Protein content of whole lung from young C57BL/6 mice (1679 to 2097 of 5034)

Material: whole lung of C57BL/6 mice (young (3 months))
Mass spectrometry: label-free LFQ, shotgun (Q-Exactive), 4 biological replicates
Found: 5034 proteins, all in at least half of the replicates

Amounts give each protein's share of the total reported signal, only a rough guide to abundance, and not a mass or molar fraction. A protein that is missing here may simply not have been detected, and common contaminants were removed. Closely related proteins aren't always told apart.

| gene name | abundance (ppm) | detected in |
| --- | --- | --- |
| Prp4k | 43 | 4/4 |
| Rac2 | 43 | 4/4 |
| Erp29 | 43 | 4/4 |
| Tomm40 | 43 | 4/4 |
| Anxa9 | 43 | 4/4 |
| Ahsa1 | 43 | 4/4 |
| Itih1 | 42 | 4/4 |
| Pspc1 | 42 | 4/4 |
| Itpr1 | 42 | 4/4 |
| Rab8a | 42 | 4/4 |
| Pycr2 | 42 | 4/4 |
| Cep250 | 42 | 4/4 |
| Tpd52 | 42 | 4/4 |
| Ddx3y | 42 | 4/4 |
| Ppp1r9a | 42 | 4/4 |
| Plac9 | 42 | 4/4 |
| Uqcr10 | 42 | 4/4 |
| Paics | 42 | 4/4 |
| Bag5 | 42 | 4/4 |
| Agk | 42 | 4/4 |
| Txndc12 | 42 | 4/4 |
| Sec24c | 42 | 4/4 |
| Bin1 | 41 | 4/4 |
| Cnp | 41 | 4/4 |
| Ctbp2 | 41 | 4/4 |
| Pfkl | 41 | 4/4 |
| Tcof1 | 41 | 4/4 |
| Sfxn1 | 41 | 4/4 |
| Vps13c | 41 | 4/4 |
| Stx11 | 41 | 4/4 |
| Sirt2 | 41 | 4/4 |
| Nup88 | 41 | 4/4 |
| Strn3 | 41 | 4/4 |
| Erap1 | 41 | 4/4 |
| Ndufv2 | 41 | 4/4 |
| Fdps | 41 | 4/4 |
| Qars1 | 41 | 4/4 |
| G3bp1 | 41 | 4/4 |
| Ap1m1 | 41 | 4/4 |
| Hars1 | 41 | 4/4 |
| Ndufa5 | 41 | 4/4 |
| Abracl | 41 | 4/4 |
| Itih4 | 41 | 4/4 |
| Arl8a | 41 | 4/4 |
| Usp14 | 41 | 4/4 |
| Snrpf | 41 | 4/4 |
| Ank2 | 40 | 4/4 |
| Sbds | 40 | 4/4 |
| Kif13b | 40 | 4/4 |
| Atp1b1 | 40 | 4/4 |
| Cstf2 | 40 | 4/4 |
| Vps4b | 40 | 4/4 |
| Sdcbp | 40 | 4/4 |
| Glrx3 | 40 | 4/4 |
| Slc12a2 | 40 | 4/4 |
| Map4k4 | 40 | 4/4 |
| Camp | 40 | 4/4 |
| Pi4ka | 40 | 4/4 |
| Slmap | 40 | 4/4 |
| Rpl34 | 40 | 4/4 |
| Cpsf2 | 40 | 4/4 |
| Cd151 | 40 | 4/4 |
| Myo1f | 40 | 4/4 |
| Psmd4 | 40 | 4/4 |
| Sipa1l1 | 40 | 4/4 |
| Pdap1 | 40 | 4/4 |
| S100a1 | 40 | 4/4 |
| Taf15 | 40 | 4/4 |
| Plin4 | 40 | 4/4 |
| Chmp2a | 40 | 4/4 |
| Ces2g | 40 | 4/4 |
| Rmdn3 | 39 | 4/4 |
| Klc1 | 39 | 4/4 |
| Afap1l1 | 39 | 4/4 |
| Cpt1a | 39 | 4/4 |
| Cdc42bpg | 39 | 4/4 |
| Psmd8 | 39 | 4/4 |
| Fmo5 | 39 | 4/4 |
| Rigi | 39 | 4/4 |
| Scrib | 39 | 4/4 |
| Cox7c | 39 | 4/4 |
| Wasf2 | 39 | 4/4 |
| Gvin1 | 39 | 4/4 |
| Atad1 | 39 | 4/4 |
| Farsb | 39 | 4/4 |
| Dnajc11 | 39 | 4/4 |
| Itpa | 38 | 4/4 |
| Art3 | 38 | 4/4 |
| A1bg | 38 | 4/4 |
| Mesd | 38 | 4/4 |
| Ide | 38 | 4/4 |
| Pdia5 | 38 | 4/4 |
| Csnk1a1 | 38 | 4/4 |
| Ntn4 | 38 | 4/4 |
| Scfd1 | 38 | 4/4 |
| Supt5h | 38 | 4/4 |
| Dnaja3 | 38 | 4/4 |
| Crk | 38 | 4/4 |
| Plpbp | 38 | 4/4 |
| Slc44a2 | 38 | 4/4 |
| Crat | 38 | 4/4 |
| Prkg2 | 38 | 4/4 |
| Xpnpep2 | 37 | 4/4 |
| Srsf11 | 37 | 4/4 |
| Oxsr1 | 37 | 4/4 |
| Smchd1 | 37 | 4/4 |
| Ube2v1 | 37 | 4/4 |
| Eif4g2 | 37 | 4/4 |
| Gart | 37 | 4/4 |
| Hdac2 | 37 | 4/4 |
| Gspt1/Gspt2 | 37 | 4/4 |
| Apeh | 37 | 4/4 |
| Mmrn1 | 37 | 4/4 |
| Dnajb6 | 37 | 4/4 |
| Lpcat1 | 37 | 4/4 |
| Efr3a | 37 | 4/4 |
| Atp2a1 | 37 | 4/4 |
| Ddx19a | 37 | 4/4 |
| Pawr | 37 | 4/4 |
| Ppp1cc | 37 | 4/4 |
| Dazap1 | 37 | 4/4 |
| Otub1 | 37 | 4/4 |
| Cog4 | 36 | 4/4 |
| Pdlim7 | 36 | 4/4 |
| Rps27l | 36 | 4/4 |
| Srp72 | 36 | 4/4 |
| Stk4 | 36 | 4/4 |
| Mecr | 36 | 4/4 |
| Spcs3 | 36 | 4/4 |
| Dync1li2 | 36 | 4/4 |
| Impdh1 | 36 | 4/4 |
| Dab2 | 36 | 4/4 |
| Ptprc | 36 | 4/4 |
| Sp110 | 36 | 4/4 |
| Itga6 | 36 | 4/4 |
| Ppp1r18 | 36 | 4/4 |
| Fhod1 | 36 | 4/4 |
| Sf1 | 36 | 4/4 |
| Ddx18 | 36 | 4/4 |
| Thoc2 | 36 | 4/4 |
| Parvb | 36 | 4/4 |
| Dctn3 | 36 | 4/4 |
| Coro2b | 36 | 4/4 |
| Scarb2 | 36 | 4/4 |
| Atp1a2/Atp1a3 | 36 | 4/4 |
| Ptgr2 | 36 | 4/4 |
| Arpc1a | 35 | 4/4 |
| Myo9b | 35 | 4/4 |
| Syap1 | 35 | 4/4 |
| Hdgfl2 | 35 | 4/4 |
| Ufc1 | 35 | 4/4 |
| Padi4 | 35 | 4/4 |
| Ndufs5 | 35 | 4/4 |
| Kctd12 | 35 | 4/4 |
| Reep5 | 35 | 4/4 |
| mCG_120563 | 35 | 4/4 |
| Pdcd6 | 35 | 4/4 |
| Arhgap45 | 35 | 4/4 |
| Seh1l | 35 | 4/4 |
| Srrm1 | 35 | 4/4 |
| Endod1 | 35 | 4/4 |
| Ndrg2 | 35 | 4/4 |
| Mlf1 | 35 | 4/4 |
| Ociad1 | 35 | 4/4 |
| Gcn1 | 35 | 4/4 |
| Arhgef1 | 35 | 4/4 |
| Pml | 35 | 4/4 |
| Lamtor3 | 35 | 4/4 |
| Psmd7 | 35 | 4/4 |
| Supt6h | 35 | 4/4 |
| Sri | 35 | 4/4 |
| Sugt1 | 35 | 4/4 |
| Lypla1 | 34 | 4/4 |
| Rnps1 | 34 | 4/4 |
| Tnpo1 | 34 | 4/4 |
| Mmut | 34 | 4/4 |
| Tcea1 | 34 | 4/4 |
| Snrpe | 34 | 4/4 |
| Cdyl | 34 | 4/4 |
| Zmpste24 | 34 | 4/4 |
| Spag9 | 34 | 4/4 |
| Ighg2a | 34 | 4/4 |
| Dcxr | 34 | 4/4 |
| Ppp3r1 | 34 | 4/4 |
| Lcn2 | 34 | 4/4 |
| Sec13 | 34 | 4/4 |
| Gar1 | 34 | 4/4 |
| Ssr1 | 34 | 4/4 |
| Dhdh | 34 | 4/4 |
| Nhp2 | 34 | 4/4 |
| Gpihbp1 | 34 | 4/4 |
| Pmfbp1 | 34 | 4/4 |
| Dock2 | 34 | 4/4 |
| Mbd2 | 34 | 4/4 |
| Emc1 | 34 | 4/4 |
| Ptgfrn | 34 | 4/4 |
| Rbm10 | 34 | 4/4 |
| Fxr1 | 34 | 4/4 |
| Lars1 | 34 | 4/4 |
| Prkd2 | 34 | 4/4 |
| Hdhd2 | 34 | 4/4 |
| Bst2 | 34 | 4/4 |
| Cdc42ep1 | 34 | 4/4 |
| Sparc | 34 | 4/4 |
| Cd74 | 34 | 4/4 |
| Isoc1 | 34 | 4/4 |
| 2900026A02Rik | 34 | 4/4 |
| Tspan8 | 33 | 4/4 |
| Hck | 33 | 4/4 |
| Sord | 33 | 4/4 |
| Nars1 | 33 | 4/4 |
| Tubb4a | 33 | 4/4 |
| Prpf31 | 33 | 4/4 |
| Epn3 | 33 | 4/4 |
| Ppp1r11 | 33 | 4/4 |
| Appl1 | 33 | 4/4 |
| Csnk2a2 | 33 | 4/4 |
| Il16 | 33 | 4/4 |
| Mpp7 | 33 | 4/4 |
| Lman2 | 33 | 4/4 |
| Cnpy2 | 33 | 4/4 |
| Ssr4 | 33 | 4/4 |
| Tmed7 | 33 | 4/4 |
| Upf1 | 33 | 4/4 |
| Myef2 | 33 | 4/4 |
| Stt3b | 33 | 4/4 |
| Stoml2 | 33 | 4/4 |
| Trappc1 | 33 | 3/4 |
| Ptpn11 | 33 | 4/4 |
| Egfl7 | 33 | 4/4 |
| Arf5 | 33 | 4/4 |
| Srp54 | 32 | 4/4 |
| Ppp1r12c | 32 | 4/4 |
| Stx4 | 32 | 4/4 |
| Sptlc2 | 32 | 4/4 |
| Uba2 | 32 | 4/4 |
| Gng5 | 32 | 4/4 |
| Msra | 32 | 4/4 |
| Skic8 | 32 | 4/4 |
| Nucks1 | 32 | 4/4 |
| Brd4 | 32 | 4/4 |
| Nup107 | 32 | 4/4 |
| Hmgcl | 32 | 4/4 |
| Arhgef26 | 32 | 4/4 |
| Hip1r | 32 | 4/4 |
| Stmn1 | 32 | 4/4 |
| Ap3m1 | 32 | 4/4 |
| Mical3 | 32 | 2/4 |
| Vasp | 32 | 4/4 |
| G3bp2 | 32 | 4/4 |
| Dhrs1 | 32 | 4/4 |
| Cpm | 32 | 4/4 |
| Smtn | 32 | 4/4 |
| Prrc2c | 32 | 4/4 |
| Napg | 32 | 4/4 |
| Arl6ip5 | 32 | 4/4 |
| Znf185 | 32 | 4/4 |
| Pdcd11 | 32 | 4/4 |
| Ighg3 | 32 | 4/4 |
| Metap2 | 32 | 4/4 |
| Micos13 | 32 | 4/4 |
| Cops6 | 32 | 4/4 |
| Apex1 | 32 | 4/4 |
| Kat7 | 32 | 4/4 |
| Bin2 | 32 | 4/4 |
| Akr1b8 | 31 | 4/4 |
| Mdm1 | 31 | 4/4 |
| Lnpep | 31 | 4/4 |
| Cyrib | 31 | 4/4 |
| Git2 | 31 | 4/4 |
| Ccdc47 | 31 | 4/4 |
| Mfap1 | 31 | 4/4 |
| Kank4 | 31 | 4/4 |
| Sh3glb1 | 31 | 4/4 |
| Stim1 | 31 | 4/4 |
| Ero1a | 31 | 4/4 |
| Hspa12a | 31 | 4/4 |
| Nipbl | 31 | 4/4 |
| Casq1 | 31 | 3/4 |
| Rsf1 | 31 | 4/4 |
| Tom1l2 | 31 | 4/4 |
| Ppp2r5e | 31 | 4/4 |
| Cbr3 | 31 | 4/4 |
| Nexn | 31 | 4/4 |
| Bcat2 | 31 | 4/4 |
| Gda | 31 | 4/4 |
| Hexb | 31 | 4/4 |
| Trip10 | 31 | 4/4 |
| Sympk | 31 | 4/4 |
| Rab11fip1 | 31 | 4/4 |
| Aars1 | 31 | 4/4 |
| Aimp1 | 31 | 4/4 |
| Lgals3bp | 31 | 4/4 |
| Tom1 | 31 | 4/4 |
| Hagh | 31 | 4/4 |
| Ppp2r2a | 31 | 4/4 |
| Pard6b | 31 | 4/4 |
| Uchl3/Uchl4 | 31 | 4/4 |
| Edc4 | 31 | 4/4 |
| Iars1 | 30 | 4/4 |
| Usp7 | 30 | 4/4 |
| Wdr82 | 30 | 4/4 |
| Nceh1 | 30 | 4/4 |
| Pabpn1 | 30 | 4/4 |
| Prkag1 | 30 | 4/4 |
| Exoc4 | 30 | 4/4 |
| Elob | 30 | 4/4 |
| Serpine2 | 30 | 4/4 |
| Slc6a14 | 30 | 4/4 |
| Itgav | 30 | 4/4 |
| Crkl | 30 | 4/4 |
| Ehd3 | 30 | 4/4 |
| Aqr | 30 | 4/4 |
| Cep57 | 30 | 4/4 |
| Nup85 | 30 | 4/4 |
| Braf | 30 | 4/4 |
| Nup214 | 30 | 4/4 |
| Atp6v1e1 | 30 | 4/4 |
| Prg2 | 30 | 4/4 |
| Atp8a1 | 30 | 4/4 |
| Chtop | 30 | 4/4 |
| Fau | 30 | 4/4 |
| Nfib | 30 | 4/4 |
| Gatad2b | 30 | 4/4 |
| Cetn2 | 30 | 4/4 |
| Txnrd1 | 30 | 4/4 |
| Dnaja4 | 30 | 4/4 |
| Dst | 30 | 4/4 |
| Eif4e | 30 | 4/4 |
| Bpifb1 | 30 | 4/4 |
| Arf4 | 30 | 4/4 |
| Q91V76 | 30 | 4/4 |
| Prkca | 29 | 4/4 |
| Nit2 | 29 | 4/4 |
| Pltp | 29 | 4/4 |
| Nedd4l | 29 | 4/4 |
| Brix1 | 29 | 4/4 |
| Uap1l1 | 29 | 4/4 |
| Ppm1g | 29 | 4/4 |
| Phf3 | 29 | 4/4 |
| Tp53bp2 | 29 | 4/4 |
| Rcsd1 | 29 | 4/4 |
| Fbln1 | 29 | 4/4 |
| Ndufs7 | 29 | 4/4 |
| Tfg | 29 | 4/4 |
| Ppt1 | 29 | 4/4 |
| Alad | 29 | 4/4 |
| Psmd14 | 29 | 4/4 |
| Gnai1 | 29 | 4/4 |
| Itih2 | 29 | 4/4 |
| Fkbp2 | 29 | 4/4 |
| Sort1 | 29 | 4/4 |
| Pvalb | 29 | 4/4 |
| Qki | 29 | 4/4 |
| Prpsap2 | 29 | 4/4 |
| Chordc1 | 29 | 4/4 |
| Trim25 | 29 | 4/4 |
| Ugt1a7 | 29 | 4/4 |
| Pmm2 | 29 | 4/4 |
| Pck2 | 29 | 4/4 |
| Ahcyl2 | 29 | 4/4 |
| Creb1 | 29 | 4/4 |
| Txndc17 | 29 | 4/4 |
| Cdc42bpa | 29 | 4/4 |
| Sorbs2 | 29 | 4/4 |
| Mbnl1 | 28 | 4/4 |
| Cops3 | 28 | 4/4 |
| Sae1 | 28 | 4/4 |
| Isg15 | 28 | 4/4 |
| Psmb8 | 28 | 4/4 |
| Adss1 | 28 | 4/4 |
| Get3 | 28 | 4/4 |
| Slco2a1 | 28 | 4/4 |
| Acox1 | 28 | 4/4 |
| Arhgef15 | 28 | 4/4 |
| Mrpl12 | 28 | 4/4 |
| Pafah1b2 | 28 | 4/4 |
| Dock6 | 28 | 4/4 |
| Cpsf1 | 28 | 4/4 |
| Llgl2 | 28 | 4/4 |
| Tcaf2 | 28 | 4/4 |
| D7h11orf16 | 28 | 4/4 |
| Timm44 | 28 | 4/4 |
| Ist1 | 28 | 4/4 |
| Emd | 28 | 4/4 |
| Bcas2 | 28 | 4/4 |
| Adh7 | 28 | 4/4 |
| Psmb2 | 28 | 4/4 |
| Cdv3 | 28 | 4/4 |
| Cd82 | 28 | 4/4 |
| Cadm1 | 28 | 4/4 |
| Eif5 | 28 | 4/4 |
| Hacd3 | 28 | 4/4 |
| Atp11a | 28 | 4/4 |
| Exoc7 | 28 | 4/4 |
| Clasp2 | 28 | 4/4 |
| Ppp2r5d | 28 | 4/4 |
| Ctnnbl1 | 28 | 4/4 |
| Luzp1 | 28 | 4/4 |
| Ccdc187 | 27 | 4/4 |
| Eif3k | 27 | 4/4 |
| Rpl29 | 27 | 4/4 |
| Dbn1 | 27 | 4/4 |
| Ints4 | 27 | 4/4 |
| Tbl1x | 27 | 4/4 |
| Prkcd | 27 | 4/4 |
| Slc12a4 | 27 | 4/4 |
| Vps26b | 27 | 4/4 |
| Pcdh1 | 27 | 4/4 |
| Mcu | 27 | 4/4 |
| Exoc1 | 27 | 4/4 |
| Cfhr2 | 27 | 4/4 |
| Tmed9 | 27 | 4/4 |
| Ppp6c | 27 | 4/4 |
| Mcfd2 | 27 | 4/4 |
| Acad11 | 27 | 4/4 |
| Tsn | 27 | 4/4 |
| Gls | 27 | 4/4 |
| Dnajc5 | 27 | 4/4 |